## speD – S-adenosylmethionine decarboxylase proenzyme, Pseudomonas aeruginosa

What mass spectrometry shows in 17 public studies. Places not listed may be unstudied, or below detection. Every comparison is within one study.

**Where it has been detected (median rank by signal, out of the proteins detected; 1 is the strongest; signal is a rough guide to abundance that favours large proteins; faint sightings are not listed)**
• pellicle biofilm  rank 540 of 1800 (1 study)
• cultured cells (Pseudomonas aeruginosa with Pseudomonas phage phiKZ)  rank 800 of 3000 (2 studies, 620 to 980)
• intracellular in epithelial cells (Pseudomonas aeruginosa with Homo sapiens)  rank 990 of 4200 (1 study)
• cultured cells  rank 940 of 2800 (14 studies, middle half 880 to 1200)

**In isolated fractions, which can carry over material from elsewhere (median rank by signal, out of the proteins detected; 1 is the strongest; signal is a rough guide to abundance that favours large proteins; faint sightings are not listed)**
• cultured cells, soluble fraction  rank 450 of 2200 (1 study)

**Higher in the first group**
• oxaborole-resistant mutant 5 vs wild type [Pseudomonas aeruginosa cultured in LB medium to early stationary phase]: 1.6-fold (n=4)
• oxaborole-resistant mutant 7 vs wild type [Pseudomonas aeruginosa cultured in LB medium to early stationary phase]: 1.6-fold (n=4)
• oxaborole-resistant mutant 10 vs wild type [Pseudomonas aeruginosa cultured in LB medium to early stationary phase]: 1.9-fold (n=4)
• oxaborole-resistant mutant 11 vs wild type [Pseudomonas aeruginosa cultured in LB medium to early stationary phase]: 1.8-fold (n=4)
• nutrient-replete growth vs 48 h nitrogen starvation [Pseudomonas aeruginosa UCBPP-PA14 cells in MOPS minimal medium]: 9.1-fold (n=4)
• 3 h vs 1 h of growth [Pseudomonas aeruginosa PA14 liquid cultures]: 3.1-fold (n=4)

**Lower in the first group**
• hydrogen peroxide (2 h) vs untreated 2 h control [Pseudomonas aeruginosa clinical isolate LESB58 grown in cation-adjusted Mueller-Hinton broth]: 2.1-fold (n=4)
• carbenicillin (4 h) vs untreated 4 h control [Pseudomonas aeruginosa clinical isolate LESB58 grown in cation-adjusted Mueller-Hinton broth]: 2.2-fold (n=4)